Title: Mitochondrial import inner membrane translocase subunit TIM44 (CG11779), Drosophila melanogaster

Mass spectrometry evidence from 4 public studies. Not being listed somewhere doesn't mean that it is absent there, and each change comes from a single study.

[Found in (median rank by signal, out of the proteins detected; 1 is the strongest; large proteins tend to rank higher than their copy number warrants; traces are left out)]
• whole body; no. 680 of 3100 (1 study)
• head; no. 940 of 5300 (1 study)
• female reproductive tract; no. 1100 of 1700 (1 study)

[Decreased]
• salm knockdown vs wild type — indirect flight muscles of adult Drosophila melanogaster — 1.7x (n=2)

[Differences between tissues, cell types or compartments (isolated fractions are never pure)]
• jump muscle vs flight muscle — Drosophila melanogaster — 6.3x lower (n=2)